**Lipoprotein (PP_5661), Pseudomonas putida**

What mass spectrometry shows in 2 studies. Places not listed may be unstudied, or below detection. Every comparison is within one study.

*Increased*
- Pseudomonas putida KT2440 CRISPRi strains engineered for isoprenol production; CRISPRi PP_0751+PP_4191 vs control strain: 1.9× (n=3)
- Pseudomonas putida KT2440 cells in early exponential growth; 0.2 mM NaF vs no NaF in crcB deletion: 5.1× (n=3)

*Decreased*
- Pseudomonas putida KT2440 CRISPRi strains engineered for isoprenol production; CRISPRi PP_0812+PP_0813+PP_0814 vs control strain: 1.8× (n=3)